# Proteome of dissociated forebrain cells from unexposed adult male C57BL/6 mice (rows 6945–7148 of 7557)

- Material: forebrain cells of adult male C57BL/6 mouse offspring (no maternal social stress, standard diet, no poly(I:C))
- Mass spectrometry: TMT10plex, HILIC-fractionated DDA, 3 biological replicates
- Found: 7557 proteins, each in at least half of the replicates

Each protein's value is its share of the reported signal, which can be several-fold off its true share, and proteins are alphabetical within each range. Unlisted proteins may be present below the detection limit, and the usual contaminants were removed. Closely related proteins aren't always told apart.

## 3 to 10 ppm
- 4933434E20Rik
- Aar2
- Abhd14a
- Actr8
- Adnp2
- Aig1/Phip
- Alas1
- Alkbh3
- Ambra1
- Ankrd11
- Ankrd6
- Ap4m1
- Apc2
- Apobr
- Arhgap10
- Arhgap4
- Arhgef4
- Arhgef9
- Arl10
- Arl6ip4
- Astn1
- Atp8a2
- Bace1
- Bcl7a
- Bclaf3
- Bmpr1b/Bmpr1a
- Btbd1
- Caap1
- Cabin1
- Casp12
- Ccdc137
- Ccdc85a
- Ccnd1
- Cdh10
- Cep164
- Chat
- Chd1l
- Cldn3
- Cobl
- Coprs
- Cpeb3
- Cpne7
- Cystm1
- Ddx56
- Degs1
- Dhx35
- Dlg5
- Dnai3
- Drc1
- Elf1
- Ephx3
- Epx
- Evi2a
- Faim2
- Fam120b
- Fam185a
- Fam204a
- Fbln1
- Fbxw8
- Fcgr1
- Fgd4
- Fgfr3
- Fhip1b
- Fhl5
- Frmd4a
- Fxyd7
- Gab2
- Galnt10
- Glb1l
- Gmeb2
- Gnptab
- Gnptg
- Grip1
- Haus4
- Haus6
- Hs2st1
- Hsf1
- Irf2
- Itfg2
- Kat5
- Kcnip3
- Kctd14
- Kdm3a
- Kirrel2
- Kmt2b
- Kptn
- L3hypdh
- L3mbtl3
- Lgals8
- Lifr
- Lig1
- Lingo1
- Lrrc74b
- Lysmd2
- Map3k7
- Mapk4
- Mbnl1
- Megf8
- Mgarp
- Mmrn2
- Mon1a
- Mrgbp
- Mrpl50
- Mrps11
- Mrps18b
- Mrps25
- Mthfd2
- N4bp2l2
- Naa30
- Nat10
- Nat8l
- Nbn
- Nectin2
- Neu4
- Nfat5
- Nfrkb
- Nhej1
- Nmnat1
- Nop53
- Nsmce1
- Nt5c1a
- Nudt7
- Osmr
- Pcdh7
- Pcsk2
- Pex10
- Phactr3
- Phospho2
- Pierce1
- Pigq
- Pigu
- Plekhg5
- Pnck
- Poll
- Pop4
- Ppp2r3d
- Prkci
- Prkcz
- Prr14
- Ptpn21
- Ptprk
- Pyhin1
- Q9D9H8 – Mitochondrial protein C2orf69 homolog
- R3hcc1
- Rab34
- Rab40c/Rab40b
- Rcn3
- Rere
- Retsat
- Rgl3
- Rimbp2
- Rnaseh1
- Rnf113a2
- Rnf167
- Rnf220
- Rnf5
- Rps27/Rps27l
- Rsrp1
- Samd14
- Scnm1
- Secisbp2
- Serf2/Serf1
- Sh3rf1
- Shroom3
- Slc25a14
- Slc30a10
- Slc5a6
- Smc2
- Smc4
- Speg
- Srf
- St6galnac2
- Suz12
- Taf11
- Taf13
- Tamalin
- Tbc1d2b
- Tcte1
- Tctn3
- Tdp2
- Thumpd2
- Tlk1
- Tma7
- Tmem177
- Tmem222
- Tnrc6c
- Trex1
- Trim16
- Ttc28
- Ttc9b
- Txlnb
- Ubac2
- Ulk1
- Usp35
- Usp53
- Utp3
- Wac
- Wdr4
- Zbtb11
- Zfp334
- Zfp512b
- Zfr2
- Znf609
- Znf691